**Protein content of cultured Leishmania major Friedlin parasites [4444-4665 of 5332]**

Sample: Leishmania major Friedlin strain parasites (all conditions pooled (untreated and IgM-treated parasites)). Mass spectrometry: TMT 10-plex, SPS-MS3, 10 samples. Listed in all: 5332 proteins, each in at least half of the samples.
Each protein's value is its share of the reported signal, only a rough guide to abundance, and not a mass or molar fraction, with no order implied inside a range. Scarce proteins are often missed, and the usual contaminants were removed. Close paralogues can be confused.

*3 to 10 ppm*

| symbol | protein name |
| --- | --- |
| LmjF.01.0010 | Protein of unknown function (DUF2946), putative |
| LmjF.01.0550 | hypothetical protein, conserved |
| LmjF.02.0330 | glycosyl transferase, putative |
| LmjF.03.0260 | hypothetical protein, conserved |
| LmjF.03.0680 | Uroporphyrinogen-III synthase HemD, putative |
| LmjF.03.0790 | hypothetical protein, conserved |
| LmjF.04.0070 | hypothetical protein, conserved |
| LmjF.04.0570 | DENN (AEX-3) domain containing protein, putative |
| LmjF.04.0730 | Protein of unknown function (DUF974), putative |
| LmjF.04.0820 | Peptide deformylase 2, putative |
| LmjF.04.0930 | hypothetical protein, conserved |
| LmjF.05.0120 | hypothetical protein, conserved |
| LmjF.05.0310 | monothiol glutaredoxin, putative |
| LmjF.05.0590 | ATP-dependent RNA helicase, putative |
| LmjF.05.0600 | COG4 transport protein, putative |
| LmjF.05.1180 | hypothetical protein, conserved |
| LmjF.06.0050 | pumilio/PUF RNA binding protein 5, putative |
| LmjF.06.0160 | HD domain containing protein, putative |
| LmjF.06.1010 | hypothetical protein, conserved |
| LmjF.06.1210 | hypothetical protein, unknown function |
| LmjF.07.0260 | homoserine dehydrogenase-like protein |
| LmjF.07.0380 | RAVE protein 1 C terminal, putative |
| LmjF.07.0960 | hypothetical protein, conserved |
| LmjF.08.0130 | hypothetical protein, conserved |
| LmjF.08.0380 | hypothetical protein, conserved |
| LmjF.08.0880 | SET domain containing protein, putative |
| LmjF.08.1200 | MIX protein |
| LmjF.08.1210 | hypothetical protein, conserved |
| LmjF.09.0340 | hypothetical protein, conserved |
| LmjF.09.0390 | hypothetical protein, conserved |
| LmjF.09.0480 | hypothetical protein, conserved |
| LmjF.09.0640 | palmitoyl acyltransferase 5, putative |
| LmjF.09.0830 | DEAD/DEAH box helicase-like protein |
| LmjF.09.1030 | hypothetical protein, conserved |
| LmjF.09.1530 | Radial spoke protein 11 |
| LmjF.10.0270 | exonuclease, putative |
| LmjF.10.0840 | hypothetical protein, conserved |
| LmjF.10.1228 | methyltransferase domain containing protein, putative |
| LmjF.11.0040 | ATP-binding cassette protein subfamily H, member 1, putative |
| LmjF.11.0270 | NADH-cytochrome b5 reductase-like protein |
| LmjF.11.0510 | protein kinase, putative |
| LmjF.11.0670 | major facilitator superfamily, putative |
| LmjF.12.0150 | leucine-rich repeat protein, putative |
| LmjF.12.0190 | ubiquitin hydrolase, putative |
| LmjF.12.0410 | Eukaryotic protein of unknown function (DUF866), putative |
| LmjF.12.0990 | surface antigen protein, putative |
| LmjF.13.0010 | hypothetical protein, conserved |
| LmjF.13.0030 | hypothetical protein, conserved |
| LmjF.13.0040 | hypothetical protein, conserved |
| LmjF.13.0740 | Calcium-activated chloride channel, putative |
| LmjF.13.0830 | hypothetical protein, conserved |
| LmjF.13.1170 | hypothetical protein, conserved |
| LmjF.13.1340 | hypothetical protein, conserved |
| LmjF.13.1700 | hypothetical protein, unknown function |
| LmjF.14.0120 | hypothetical protein, conserved |
| LmjF.14.0300 | hypothetical protein, conserved |
| LmjF.14.0610 | hypothetical protein, conserved |
| LmjF.14.1300 | STE/STE11 serine/threonine-protein kinase, putative |
| LmjF.15.0730 | Putative methyltransferase, putative |
| LmjF.15.1200 | STE group serine/threonine-protein kinase, putative |
| LmjF.16.0180 | hypothetical protein, conserved |
| LmjF.16.0660 | hypothetical protein, conserved |
| LmjF.16.0740 | hypothetical protein, conserved |
| LmjF.17.0530 | hypothetical protein, conserved |
| LmjF.17.0990 | hypothetical protein, conserved |
| LmjF.17.1090 | Peptidase C19, ubiquitin carboxyl-terminal hydrolase, putative |
| LmjF.17.1120 | hypothetical protein, conserved |
| LmjF.17.1300 | hypothetical protein, conserved |
| LmjF.18.0540 | hypothetical protein, conserved |
| LmjF.18.0860 | hypothetical protein, conserved |
| LmjF.18.0960 | mannosyltransferase-II, putative |
| LmjF.18.1040 | 5-oxoprolinase, putative |
| LmjF.18.1310 | Acetyltransferase (GNAT) family, putative |
| LmjF.18.1330 | cholinephosphate cytidylyltransferase A, putative |
| LmjF.18.1670 | hypothetical protein, unknown function |
| LmjF.19.1050 | hypothetical protein, unknown function |
| LmjF.19.1390 | TATA-box-binding protein |
| LmjF.20.0960 | protein kinase, putative |
| LmjF.20.1140 | protein transport protein YIF1, putative |
| LmjF.20.1230 | Domain of unknown function (DUF1935), putative |
| LmjF.20.1460 | hypothetical protein, unknown function |
| LmjF.20.1590 | hypothetical protein, conserved |
| LmjF.21.0023 | ring-box protein 1, putative |
| LmjF.21.0260 | hypothetical protein, conserved |
| LmjF.21.0280 | hypothetical protein, conserved |
| LmjF.21.0690 | hypothetical protein, conserved |
| LmjF.21.1220 | hypothetical protein, conserved |
| LmjF.22.0560 | kinesin, putative |
| LmjF.22.0890 | hypothetical protein, conserved |
| LmjF.22.0950 | NEK family Serine/threonine-protein kinase, putative |
| LmjF.22.1070 | hypothetical protein, conserved |
| LmjF.22.1120 | Beta-lactamase superfamily domain containing protein, putative |
| LmjF.22.1330 | hypothetical protein, conserved |
| LmjF.22.1470 | hypothetical protein, conserved |
| LmjF.22.1570 | hypothetical protein, conserved |
| LmjF.23.0390 | hypothetical protein, conserved |
| LmjF.23.1160 | hypothetical protein, conserved |
| LmjF.23.1250 | Protein of unknown function (DUF3250), putative |
| LmjF.23.1263 | hypothetical protein, conserved |
| LmjF.23.1440 | hypothetical protein, unknown function |
| LmjF.24.0210 | transcription elongation factor, putative |
| LmjF.24.1450 | NPK1-related protein kinase-like |
| LmjF.24.1760 | hypothetical protein, conserved |
| LmjF.25.0320 | B9 domain-containing protein 2 |
| LmjF.25.0550 | hypothetical protein, conserved |
| LmjF.25.0570 | lipid-like atypical dual specificity phosphatase, putative |
| LmjF.25.1140 | hypothetical protein, unknown function |
| LmjF.25.1250 | hypothetical protein, conserved |
| LmjF.25.1260 | hypothetical protein, conserved |
| LmjF.25.1390 | Conserved hypothetical ATP binding protein, putative |
| LmjF.25.1500 | PUA domain/NOL1/NOP2/sun family, putative |
| LmjF.25.1830 | Histone RNA hairpin-binding protein RNA-binding domain containing protein, putative |
| LmjF.26.0055 | hypothetical protein, conserved |
| LmjF.26.0220 | Uncharacterised conserved protein (DUF2305), putative |
| LmjF.26.0550 | galactofuranosyltransferase lpg1-like protein |
| LmjF.26.0720 | hypothetical protein, conserved |
| LmjF.26.1110 | TROVE domain containing protein, putative |
| LmjF.26.1140 | mitochondrial RNA binding complex 1 subunit, putative |
| LmjF.26.1370 | guanine nucleotide-binding protein-like protein |
| LmjF.26.1430 | cytochrome b5-like Heme/Steroid binding domain containing protein, putative |
| LmjF.26.1490 | hypothetical protein, unknown function |
| LmjF.26.1500 | hypothetical protein, unknown function |
| LmjF.26.1520 | Alpha/beta hydrolase family, putative |
| LmjF.26.1600 | hypothetical protein, unknown function |
| LmjF.26.1890 | hypothetical protein, conserved |
| LmjF.26.1990 | hypothetical protein, conserved |
| LmjF.26.2120 | hypothetical protein, conserved |
| LmjF.27.0440 | hypothetical protein, conserved |
| LmjF.27.1660 | Hereditary spastic paraplegia protein strumpellin, putative |
| LmjF.27.1900 | Eukaryotic protein of unknown function (DUF846), putative |
| LmjF.27.1945 | hypothetical protein, conserved |
| LmjF.28.0170 | dual specificity phopshatase, putative |
| LmjF.28.0920 | hypothetical protein, conserved |
| LmjF.28.1030 | ribosomal protein S20, putative |
| LmjF.28.1080 | hypothetical protein, conserved |
| LmjF.28.1400 | amastin-like protein |
| LmjF.28.1480 | Qa-SNARE protein |
| LmjF.28.1770 | Putative GTPase activating protein for Arf, putative |
| LmjF.28.1790 | ATPase-like protein |
| LmjF.28.2470 | MRP protein-like protein |
| LmjF.28.2590 | ADP-ribosylglycohydrolase, putative |
| LmjF.28.2640 | molybdenum cofactor biosynthesis protein, putative |
| LmjF.28.2870 | hypothetical protein, unknown function |
| LmjF.29.0180 | hypothetical protein, conserved |
| LmjF.29.0260 | Tubulin-tyrosine ligase family, putative |
| LmjF.29.0580 | hypothetical protein, conserved |
| LmjF.29.0600 | hypothetical protein, conserved |
| LmjF.29.0650 | phosphate transporter, putative |
| LmjF.29.1390 | RNA binding protein, putative |
| LmjF.29.2480 | hypothetical protein, conserved |
| LmjF.30.0220 | hypothetical protein, conserved |
| LmjF.30.0230 | mitochondrial carrier protein, putative |
| LmjF.30.0300 | hypothetical protein, conserved |
| LmjF.30.0400 | Alpha/beta hydrolase family, putative |
| LmjF.30.0430 | quiescin sulfhydryl oxidase, putative |
| LmjF.30.0940 | Gamma-tubulin complex component 4 |
| LmjF.30.1090 | WW domain containing protein, putative |
| LmjF.30.1570 | Putative papain-like cysteine peptidase (DUF1796), putative |
| LmjF.30.1960 | RNA pseudouridylate synthase-like protein |
| LmjF.30.2110 | hypothetical protein, conserved |
| LmjF.30.2130 | Serine/threonine-protein kinase NEK10, putative |
| LmjF.30.2670 | hypothetical protein, conserved |
| LmjF.30.3280 | kinetoplastid-specific phospho-protein phosphatase, putative |
| LmjF.30.3460 | zinc-binding protein (Yippee), putative |
| LmjF.30.3740 | ribosomal P protein AGP2beta-1, putative |
| LmjF.31.0320 | amino acid transporter, putative |
| LmjF.31.1300 | hypothetical protein, conserved |
| LmjF.31.2260 | aminopeptidase, putative |
| LmjF.32.0060 | hypothetical protein, conserved |
| LmjF.32.0500 | hypothetical protein, conserved |
| LmjF.32.0920 | vacuolar proton-ATPase-like protein, putative |
| LmjF.32.1900 | hypothetical protein, conserved |
| LmjF.32.2080 | Cytidine and deoxycytidylate deaminase zinc-binding region, putative |
| LmjF.32.2120 | hypothetical protein, conserved |
| LmjF.32.2190 | hypothetical protein, unknown function |
| LmjF.32.2880 | Protein of unknown function (DUF778), putative |
| LmjF.32.3340 | hypothetical protein, conserved |
| LmjF.33.0120 | CEP19-like protein, putative |
| LmjF.33.0660 | hypothetical protein, conserved |
| LmjF.33.0890 | hypothetical protein, conserved |
| LmjF.33.0930 | hypothetical protein, conserved |
| LmjF.33.0940 | hypothetical protein, conserved |
| LmjF.33.1020 | PSP1 C-terminal conserved region, putative |
| LmjF.33.1220 | hypothetical protein, conserved |
| LmjF.33.2170 | hypothetical protein, conserved |
| LmjF.33.2180 | hypothetical protein, conserved |
| LmjF.34.0510 | phosphoglycan beta 1,2 arabinosyltransferase, (SCA like) |
| LmjF.34.0710 | hypothetical protein, conserved |
| LmjF.34.1310 | hypothetical protein, conserved |
| LmjF.34.1450 | R3H-associated N-terminal domain containing protein, putative |
| LmjF.34.2000 | pyroglutamyl-peptidase I (C15 family) |
| LmjF.34.2010 | hypothetical protein, conserved |
| LmjF.34.2270 | Dynamin family, putative |
| LmjF.34.3000 | hypothetical protein, conserved |
| LmjF.34.3020 | CK1/TTBK protein kinase, putative |
| LmjF.34.3060 | mitochondrial carrier protein-like protein |
| LmjF.34.3110 | AAA domain containing protein, putative |
| LmjF.35.1100 | hypothetical protein, conserved |
| LmjF.35.1120 | Selenoprotein T, putative |
| LmjF.35.2140 | hypothetical protein, conserved |
| LmjF.35.2260 | ATP-grasp domain containing protein, putative |
| LmjF.35.2960 | denn domain-containing protein |
| LmjF.35.4100 | hypothetical protein, conserved |
| LmjF.35.4580 | 60Kd inner membrane protein, putative |
| LmjF.35.4610 | hypothetical protein, conserved |
| LmjF.35.4640 | hypothetical protein, conserved |
| LmjF.36.0610 | DNAJ protein-like protein |
| LmjF.36.0800 | TFIIH basal transcription factor subunit, putative |
| LmjF.36.1010 | hypothetical protein, conserved |
| LmjF.36.1760 | aldehyde dehydrogenase, putative |
| LmjF.36.1980 | serine/threonine protein phosphatase 2B catalytic subunit A2, putative |
| LmjF.36.2260 | guanylate kinase-like protein |
| LmjF.36.2480 | hypothetical protein, conserved |
| LmjF.36.2560 | hypothetical protein, conserved |
| LmjF.36.2650 | methyltransferase domain containing protein, putative |
| LmjF.36.2670 | hypothetical protein, conserved |
| LmjF.36.3230 | oxidoreductase, putative |
| LmjF.36.4190 | GINS complex protein, putative |
| LmjF.36.6080 | rab-like GTPase activating protein, putative |
| LmjF.36.6220 | flagellum transition zone component, putative |
| LmjF.36.6450 | hypothetical protein, conserved |
| LmjF.36.6670 | cytochrome b5-like Heme/Steroid binding domain containing protein, putative |